# Proteins co-purifying with GFP-tagged IQSEC1 variant 4 from human PC3 prostate cancer cells

IQSEC1 is an exchange factor that activates the small GTPases ARF5 and ARF6, and its transcript variants differ in their terminal regions. GFP-tagged IQSEC1 variant 4 was isolated with GFP-Trap beads from PC3 prostate cancer cells. The proteins captured were compared with those bound by GFP alone.

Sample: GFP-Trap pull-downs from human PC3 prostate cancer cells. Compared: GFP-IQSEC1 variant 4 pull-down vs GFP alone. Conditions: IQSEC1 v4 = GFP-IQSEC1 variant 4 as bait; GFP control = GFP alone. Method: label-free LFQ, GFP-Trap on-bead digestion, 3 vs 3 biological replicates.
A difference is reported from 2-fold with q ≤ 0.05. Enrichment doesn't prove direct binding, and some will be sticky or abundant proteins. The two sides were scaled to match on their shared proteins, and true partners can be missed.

Of 1024 proteins tested, 10 were enriched.

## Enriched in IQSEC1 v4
Gene name,Fold change,q
UTRN,23-fold,0.02
SLC25A13,13-fold,0.01

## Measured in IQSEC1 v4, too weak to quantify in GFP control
Symbol,Replicates detected
IQSEC1,3/3
APBA2,3/3
AKAP8L,3/3
CARHSP1,3/3
MOCS2,3/3
HAX1,3/3
FAM83H,3/3
DNAJB2,3/3

Apart from the bait itself, few proteins stand out, and they include utrophin, the mitochondrial aspartate/glutamate carrier SLC25A13, the adaptor APBA2, AKAP8L, HAX1 and FAM83H. Histones as a group run higher in these captures than in the GFP control, which suggests some carry-over of chromatin.